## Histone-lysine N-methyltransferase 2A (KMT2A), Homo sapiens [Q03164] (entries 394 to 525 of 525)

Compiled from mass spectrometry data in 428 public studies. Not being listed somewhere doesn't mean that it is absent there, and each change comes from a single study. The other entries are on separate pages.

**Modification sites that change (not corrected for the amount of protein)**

  S1056 phosphorylation (Q03164): human 59M ovarian cancer cells; CT45 siRNA vs control siRNA, carboplatin: 1.9-fold higher (n=4)
  S1056 phosphorylation (Q03164): human OVCAR5 ovarian cancer cells; cisplatin for 24 h vs untreated, V5-CT45 cells: 3.2-fold higher (n=4)
  S1056 phosphorylation (Q03164): human retinal pigment epithelial cells; USP7 inhibitor (2 h) vs untreated: 1.7-fold lower (n=3)
  S1056 phosphorylation (Q03164): human retinal pigment epithelial cells; USP7 inhibitor (4 h) vs untreated: 1.4-fold lower (n=2)
  S1059 phosphorylation (Q03164): human retinal pigment epithelial cells; USP7 inhibitor (2 h) vs untreated: 2.1-fold lower (n=3)
  S1059 phosphorylation (Q03164): human retinal pigment epithelial cells; USP7 inhibitor (4 h) vs untreated: 1.7-fold lower (n=2)
  S1119 phosphorylation (Q03164): human SW-480 colorectal adenocarcinoma cells; LB-100 (4 µM, 12 h) vs untreated: 2.1-fold lower (n=4)
  S142 phosphorylation (Q03164): human A549-ACE2 cells; SARS-CoV-2 infection (24 h) vs mock: 1.8-fold lower (n=3)
  S142+S153 phosphorylation (Q03164): human PC3 prostate cancer cells; 10 µM KBU2046 (4 h) vs vehicle: 2.4-fold lower (n=3)
  S153 phosphorylation (Q03164): human A549-ACE2 cells; SARS-CoV-2 infection (24 h) vs mock: 1.5-fold lower (n=3)
  S161 phosphorylation (Q03164): human BT-474 cells; 10% serum (10 min) vs untreated: 8.1-fold lower (n=4)
  S161 phosphorylation (Q03164): human foreskin fibroblast HFF-1 cells; monkeypox virus infection (24 h) vs mock: 1.9-fold lower (n=5)
  S161 phosphorylation (Q03164): human pancreatic ductal adenocarcinoma cells; copanlisib (24 h) vs vehicle control (24 h): 2-fold lower (n=3)
  S165 phosphorylation (Q03164): human BT-474 cells; 10% serum (10 min) vs untreated: 6.7-fold lower (n=4)
  S165 phosphorylation (Q03164): human pancreatic ductal adenocarcinoma cells; copanlisib (24 h) vs vehicle control (24 h): 2.1-fold lower (n=3)
  S1685 phosphorylation (Q03164): human HaCaT cells; 10% serum (10 min) vs untreated: 3.8-fold higher (n=4)
  S171 phosphorylation (Q03164): human SW-480 colorectal adenocarcinoma cells; LB-100 (4 µM, 12 h) vs untreated: 4.6-fold lower (n=4)
  S1837 phosphorylation (Q03164): human OVCAR5 ovarian cancer cells; cisplatin for 24 h vs untreated, V5-CT45 cells: 1.6-fold lower (n=4)
  S1837 phosphorylation (Q03164): human RPE-1 retinal pigment epithelial cells; DYRK1A(WT)-SFB overexpression vs parental: 1.4-fold lower (n=4)
  S1837 phosphorylation (Q03164): human SW-480 colorectal adenocarcinoma cells; LB-100 (4 µM, 12 h) vs untreated: 1.6-fold lower (n=4)
  S1858 phosphorylation (Q03164): human MIA PaCa-2 pancreatic cancer cells; MRTX1257 (24 h) vs DMSO: 1.6-fold higher (n=4)
  S1858 phosphorylation (Q03164): human RPE1 epithelial cells; DYRK1B-SFB overexpression (doxycycline, 36 h) vs DYRK1B control line: 1.6-fold higher (n=2)
  S187 phosphorylation (Q03164): human BT-474 cells; 10% serum (10 min) vs untreated: 2.3-fold higher (n=4)
  S187 phosphorylation (Q03164): human HaCaT cells; 10% serum (10 min) vs untreated: 7.9-fold higher (n=4)
  S197 phosphorylation (Q03164): human cardiac myocytes (HCM) in culture; 10% serum (10 min) vs untreated: 3.2-fold higher (n=4)
  S197 phosphorylation (Q03164): human PANC-1 pancreatic carcinoma cells; vvDD-IL2 vaccinia virus infection vs mock: 1.6-fold lower (n=4)
  S2098 phosphorylation (Q03164): human Jurkat T cells; activation for 6 h vs unstimulated: 1.7-fold higher (n=3)
  S2098 phosphorylation (Q03164): differentiated human SGBS adipocytes at day 12; 2 µM rosiglitazone vs solvent control: quantified only in solvent (n=4)
  S2098 phosphorylation (Q03164): human SW-480 colorectal adenocarcinoma cells; LB-100 (4 µM, 12 h) vs untreated: 1.5-fold lower (n=4)
  S2121 phosphorylation (Q03164): human BT-474 cells; 10% serum (10 min) vs untreated: 2-fold lower (n=4)
  S2121 phosphorylation (Q03164): human cardiac myocytes (HCM) in culture; 10% serum (10 min) vs untreated: 3.4-fold lower (n=4)
  S2121 phosphorylation (Q03164): human DLD-1 cells; 10% serum (10 min) vs untreated: 1.8-fold lower (n=4)
  S2121 phosphorylation (Q03164): human MIA PaCa-2 cells; 10% serum (10 min) vs untreated: 2.3-fold lower (n=4)
  S2151 phosphorylation (Q03164): human MIA PaCa-2 pancreatic cancer cells; MRTX1257 (24 h) vs DMSO: 1.6-fold lower (n=4)
  S2151 phosphorylation (Q03164): human ML-1 cells; 10% serum (10 min) vs untreated: 18-fold higher (n=4)
  S2151 phosphorylation (Q03164): human retinal pigment epithelial cells; okadaic acid vs untreated: 1.4-fold lower (n=3)
  S2151 phosphorylation (Q03164): human RPE1 epithelial cells; DYRK1B-SFB overexpression (doxycycline, 36 h) vs DYRK1B control line: 1.3-fold lower (n=2)
  S2156 phosphorylation (Q03164): human pancreatic ductal adenocarcinoma cells; copanlisib (24 h) vs vehicle control (24 h): 1.7-fold lower (n=3)
  S2167 phosphorylation (Q03164): human cardiac myocytes (HCM) in culture; 10% serum (10 min) vs untreated: 1.5-fold lower (n=4)
  S2196 phosphorylation (Q03164): human HCT116 cells; Salmonella infection (30 min) vs uninfected: 5.6-fold higher (n=3)
  S2196 phosphorylation (Q03164): human HCT116 cells; Salmonella infection (2 h) vs uninfected: 3.6-fold higher (n=3)
  S2196 phosphorylation (Q03164): human HCT116 cells; Salmonella infection for 2 h vs 30 min: 1.5-fold lower (n=3)
  S2201 phosphorylation (Q03164): human SW-480 colorectal adenocarcinoma cells; LB-100 (4 µM, 12 h) vs untreated: 1.5-fold lower (n=4)
  S2391 and/or S2392 phosphorylation (Q03164): human SW-480 colorectal adenocarcinoma cells; LB-100 (4 µM, 12 h) vs untreated: 1.8-fold lower (n=4)
  S2625 phosphorylation (Q03164): human cardiac myocytes (HCM) in culture; 10% serum (10 min) vs untreated: 9.9-fold lower (n=4)
  S2726 phosphorylation (Q03164): human PANC-1 pancreatic carcinoma cells; vvDD-IL2 vaccinia virus infection vs mock: 1.6-fold lower (n=4)
  S279 phosphorylation (Q03164): human BL-2 Burkitt lymphoma cells; 30 min anti-IgM stimulation vs unstimulated, both with DMSO solvent: 1.4-fold lower (n=2)
  S279 phosphorylation (Q03164): human Jurkat T cells; activation for 6 h vs unstimulated: 1.6-fold lower (n=3)
  S279 phosphorylation (Q03164): human PANC-1 pancreatic carcinoma cells; vvDD-IL2 vaccinia virus infection vs mock: 1.4-fold lower (n=4)
  S279 phosphorylation (Q03164): human pluripotent stem cells differentiating into cerebral organoids; 8 days vs 0 min of differentiation: 1.7-fold lower (n=4)
  S2796 phosphorylation (Q03164): human cardiac myocytes (HCM) in culture; 10% serum (10 min) vs untreated: 2.1-fold higher (n=4)
  S2866 phosphorylation (Q03164): human PANC-1 pancreatic carcinoma cells; vvDD-IL2 vaccinia virus infection vs mock: 1.4-fold higher (n=4)
  S2869 phosphorylation (Q03164): human PANC-1 pancreatic carcinoma cells; vvDD-IL2 vaccinia virus infection vs mock: 1.4-fold higher (n=4)
  S2938 phosphorylation (Q03164): human cardiac myocytes (HCM) in culture; 10% serum (10 min) vs untreated: 2-fold higher (n=4)
  S2938 phosphorylation (Q03164): human retinal pigment epithelial cells; USP7 inhibitor (2 h) vs untreated: 1.4-fold higher (n=3)
  S2938 phosphorylation (Q03164): human RPE1 epithelial cells; DYRK1B-SFB overexpression (doxycycline, 36 h) vs DYRK1B control line: 1.4-fold lower (n=2)
  S2953 phosphorylation (Q03164): human PANC-1 pancreatic carcinoma cells; vvDD-IL2 vaccinia virus infection vs mock: 1.6-fold higher (n=4)
  S2955 phosphorylation (Q03164): human HaCaT cells; 10% serum (10 min) vs untreated: 18-fold lower (n=4)
  S2955 phosphorylation (Q03164): human pancreatic ductal adenocarcinoma cells; copanlisib (24 h) vs vehicle control (24 h): 2.1-fold lower (n=3)
  S2955 phosphorylation (Q03164): human pancreatic ductal adenocarcinoma cells; copanlisib plus subasumstat (24 h) vs vehicle control (24 h): 2.2-fold lower (n=3)
  S3036 phosphorylation (Q03164): human 5637 bladder cancer cells; hypoxia and glucose deprivation vs normoxia and glucose-replete: quantified only in 5637 normoxia (n=3)
  S3036 phosphorylation (Q03164): human BL-2 Burkitt lymphoma cells; 30 min anti-IgM stimulation vs unstimulated, both with DMSO solvent: 1.4-fold higher (n=2)
  S3036 phosphorylation (Q03164): human cardiac myocytes (HCM) in culture; 10% serum (10 min) vs untreated: 1.6-fold higher (n=4)
  S3036 phosphorylation (Q03164): human DLD-1 cells; 10% serum (10 min) vs untreated: 1.6-fold higher (n=4)
  S3036 phosphorylation (Q03164): human NCI-H358 lung cancer cells; MRTX1257 (24 h) vs DMSO: 1.4-fold lower (n=4)
  S3036 phosphorylation (Q03164): human HCT116 cells; Salmonella infection (30 min) vs uninfected: 1.8-fold higher (n=3)
  S3036 phosphorylation (Q03164): human skin-derived mast cells cultured from skin; SCF (8 min) vs untreated: 2.7-fold higher (n=3)
  S3036 phosphorylation (Q03164): human skin-derived mast cells cultured from skin; SCF (30 min) vs untreated: 3.8-fold higher (n=3)
  S3036 phosphorylation (Q03164): human skin-derived mast cells cultured from foreskin tissue; SCF (8 min) vs untreated: 2.7-fold higher (n=3)
  S3036 phosphorylation (Q03164): human skin-derived mast cells cultured from foreskin tissue; SCF (30 min) vs untreated: 3.8-fold higher (n=3)
  S3036 phosphorylation (Q03164): human SW-480 colorectal adenocarcinoma cells; LB-100 (4 µM, 12 h) vs untreated: 2.2-fold lower (n=4)
  S3057 phosphorylation (Q03164): human SU-DHL-4 cells; additional 10% serum (10 min) vs untreated: 8.5-fold lower (n=4)
  S3060 phosphorylation (Q03164): human DLD-1 cells; 10% serum (10 min) vs untreated: 14-fold lower (n=4)
  S351 phosphorylation (Q03164): human Jurkat T cells; activation for 6 h vs unstimulated: 8.1-fold higher (n=3)
  S351 phosphorylation (Q03164): human retinal pigment epithelial cells; okadaic acid vs untreated: 1.4-fold lower (n=3)
  S351 phosphorylation (Q03164): human RPE1 epithelial cells; DYRK1B-SFB overexpression (doxycycline, 36 h) vs DYRK1B control line: 1.8-fold lower (n=2)
  S351 phosphorylation (Q03164): human RPE-1 retinal pigment epithelial cells; DYRK1A(WT)-SFB overexpression vs parental: 2.2-fold lower (n=4)
  S3511 phosphorylation (Q03164): human OVCAR5 ovarian cancer cells; cisplatin for 24 h vs untreated, V5 control cells: 2.6-fold higher (n=4)
  S3511 phosphorylation (Q03164): human OVCAR5 ovarian cancer cells; cisplatin for 24 h vs untreated, V5-CT45 cells: 2.7-fold higher (n=4)
  S3511 phosphorylation (Q03164): human RPE-1 retinal pigment epithelial cells; kinase-dead DYRK1A(K188R)-SFB vs wild-type DYRK1A-SFB overexpression: 1.3-fold lower (n=4)
  S3511 phosphorylation (Q03164): human SW-480 colorectal adenocarcinoma cells; LB-100 (4 µM, 12 h) vs untreated: 3.3-fold lower (n=4)
  S3518 phosphorylation (Q03164): human 59M ovarian cancer cells; CT45 siRNA vs control siRNA, untreated: 2.4-fold higher (n=4)
  S3518 phosphorylation (Q03164): human SW-480 colorectal adenocarcinoma cells; LB-100 (4 µM, 12 h) vs untreated: 2.2-fold lower (n=4)
  S3527 phosphorylation (Q03164): human 59M ovarian cancer cells; CT45 siRNA vs control siRNA, untreated: 1.7-fold lower (n=4)
  S3527 phosphorylation (Q03164): human 59M ovarian cancer cells; CT45 siRNA vs control siRNA, carboplatin: 1.9-fold lower (n=4)
  S3527 phosphorylation (Q03164): human BL-2 Burkitt lymphoma cells; 30 min anti-IgM stimulation vs unstimulated, both with DMSO solvent: 1.5-fold lower (n=2)
  S3527 phosphorylation (Q03164): human OVCAR5 ovarian cancer cells; cisplatin for 24 h vs untreated, V5-CT45 cells: 1.5-fold lower (n=4)
  S3527 phosphorylation (Q03164): human pluripotent stem cells differentiating into cerebral organoids; 4 days vs 0 min of differentiation: 1.3-fold higher (n=4)
  S3529 phosphorylation (Q03164): human OVCAR-8 ovarian cancer cells; brigatinib (2.5 µM, 24 h) vs untreated: 1.4-fold higher (n=3)
  S3644 phosphorylation (Q03164): human PANC-1 pancreatic carcinoma cells; vvDD-IL2 vaccinia virus infection vs mock: 2.4-fold higher (n=4)
  S3659 phosphorylation (Q03164): human PANC-1 pancreatic carcinoma cells; vvDD-IL2 vaccinia virus infection vs mock: 1.5-fold higher (n=4)
  S3659 phosphorylation (Q03164): human retinal pigment epithelial cells; USP7 inhibitor (2 h) vs untreated: 1.6-fold higher (n=3)
  S3659 phosphorylation (Q03164): human retinal pigment epithelial cells; USP7 inhibitor (4 h) vs untreated: 1.6-fold higher (n=2)
  S458 phosphorylation (Q03164): human PANC-1 pancreatic carcinoma cells; vvDD-IL2 vaccinia virus infection vs mock: 1.4-fold lower (n=4)
  S458 phosphorylation (Q03164): human pancreatic ductal adenocarcinoma cells; copanlisib plus subasumstat (24 h) vs vehicle control (24 h): 1.7-fold lower (n=3)
  S518 phosphorylation (Q03164): human PC3 prostate cancer cells; 10 µM KBU2046 (4 h) vs vehicle: 4.5-fold lower (n=3)
  S532 phosphorylation (Q03164): human D425 medulloblastoma cells; bFGF (50 ng/ml, 5 min) vs PBS, both with DMSO pretreatment: 1.3-fold higher (n=3)
  S532 phosphorylation (Q03164): human HaCaT cells; 10% serum (10 min) vs untreated: 3.4-fold higher (n=4)
  S532 phosphorylation (Q03164): human HEK293 cells; MK2206 Akt inhibitor vs DMSO, both with IGF1: 1.7-fold lower (n=3)
  S532 phosphorylation (Q03164): human RPE-1 retinal pigment epithelial cells; DYRK1A(WT)-SFB overexpression vs parental: 1.5-fold lower (n=4)
  S532 phosphorylation (Q03164): human RPE-1 retinal pigment epithelial cells; kinase-dead DYRK1A(K188R)-SFB vs wild-type DYRK1A-SFB overexpression: 1.9-fold higher (n=4)
  S532 phosphorylation (Q03164): human pluripotent stem cells differentiating into cerebral organoids; 8 days vs 0 min of differentiation: 1.3-fold higher (n=4)
  S627 phosphorylation (Q03164): human PANC-1 pancreatic carcinoma cells; vvDD-IL2 vaccinia virus infection vs mock: 1.4-fold lower (n=4)
  S680 phosphorylation (Q03164): human PANC-1 pancreatic carcinoma cells; vvDD-IL2 vaccinia virus infection vs mock: 1.4-fold lower (n=4)
  S680 phosphorylation (Q03164): human SW-480 colorectal adenocarcinoma cells; LB-100 (4 µM, 12 h) vs untreated: 3-fold higher (n=4)
  S750 phosphorylation (Q03164): human RPE-1 retinal pigment epithelial cells; DYRK1A(WT)-SFB overexpression vs parental: 1.5-fold lower (n=4)
  S859 phosphorylation (Q03164): human PANC-1 pancreatic carcinoma cells; vvDD-IL2 vaccinia virus infection vs mock: 4.1-fold higher (n=4)
  S867 phosphorylation (Q03164): human pancreatic ductal adenocarcinoma cells; copanlisib plus subasumstat (24 h) vs vehicle control (24 h): 2.4-fold lower (n=3)
  S926 phosphorylation (Q03164): human PANC-1 pancreatic carcinoma cells; vvDD-IL2 vaccinia virus infection vs mock: 1.5-fold lower (n=4)
  S926 phosphorylation (Q03164): human pancreatic ductal adenocarcinoma cells; copanlisib (24 h) vs vehicle control (24 h): 2.8-fold lower (n=3)
  S926 phosphorylation (Q03164): human pancreatic ductal adenocarcinoma cells; copanlisib plus subasumstat (24 h) vs vehicle control (24 h): 2.9-fold lower (n=3)
  S936 phosphorylation (Q03164): human OVCAR5 ovarian cancer cells; cisplatin for 24 h vs untreated, V5-CT45 cells: 2-fold lower (n=4)
  S938 phosphorylation (Q03164): human ML-1 cells; 10% serum (10 min) vs untreated: 180-fold higher (n=4)
  T1323 phosphorylation (Q03164): human PANC-1 pancreatic carcinoma cells; vvDD-IL2 vaccinia virus infection vs mock: 1.3-fold lower (n=4)
  T1839 phosphorylation (Q03164): human ACHN kidney cancer cells with RICTOR shRNA vs human ACHN kidney cancer cells with scrambled shRNA; RICTOR shRNA vs scrambled shRNA, both after ionizing irradiation: 16-fold higher (n=4)
  T1845 phosphorylation (Q03164): human Jurkat T cells; activation for 6 h vs unstimulated: 1.8-fold higher (n=3)
  T1845 phosphorylation (Q03164): human retinal pigment epithelial cells; USP7 inhibitor (4 h) vs untreated: 1.4-fold higher (n=2)
  T2525 phosphorylation (Q03164): human NCI-H358 lung cancer cells; MRTX1257 (24 h) vs DMSO: 2.2-fold lower (n=4)
  T2525 phosphorylation (Q03164): human PANC-1 pancreatic carcinoma cells; vvDD-IL2 vaccinia virus infection vs mock: 2-fold lower (n=4)
  T2525 phosphorylation (Q03164): human pancreatic ductal adenocarcinoma cells; copanlisib (24 h) vs vehicle control (24 h): 4.3-fold lower (n=3)
  T2525 phosphorylation (Q03164): human pancreatic ductal adenocarcinoma cells; copanlisib plus subasumstat (24 h) vs vehicle control (24 h): 4.7-fold lower (n=3)
  T2525 phosphorylation (Q03164): human SW837 colorectal cancer cells; MRTX1257 (24 h) vs DMSO: 1.4-fold lower (n=4)
  T2814 phosphorylation (Q03164): human NCI-H358 lung cancer cells; MRTX1257 (24 h) vs DMSO: 1.3-fold higher (n=4)
  T3028 phosphorylation (Q03164): human BT-474 cells; 10% serum (10 min) vs untreated: 1.6-fold higher (n=4)
  T3028 phosphorylation (Q03164): human cardiac myocytes (HCM) in culture; 10% serum (10 min) vs untreated: 1.5-fold higher (n=4)
  T3028 phosphorylation (Q03164): human HaCaT cells; 10% serum (10 min) vs untreated: 1.6-fold higher (n=4)
  T3028 phosphorylation (Q03164): human pancreatic ductal adenocarcinoma cells; copanlisib plus subasumstat (24 h) vs vehicle control (24 h): 1.8-fold higher (n=3)
  T314 phosphorylation (Q03164): human DLD-1 cells; 10% serum (10 min) vs untreated: 3.5-fold higher (n=4)
  T337 phosphorylation (Q03164): human 59M ovarian cancer cells; CT45 siRNA vs control siRNA, untreated: 2-fold lower (n=4)
  T337 phosphorylation (Q03164): human OVCAR-8 ovarian cancer cells; brigatinib (2.5 µM, 24 h) vs untreated: 1.3-fold higher (n=3)
  T3372 phosphorylation (Q03164): human PANC-1 pancreatic carcinoma cells; vvDD-IL2 vaccinia virus infection vs mock: 1.4-fold lower (n=4)
  T506 phosphorylation (Q03164): human cardiac myocytes (HCM) in culture; 10% serum (10 min) vs untreated: 4.7-fold higher (n=4)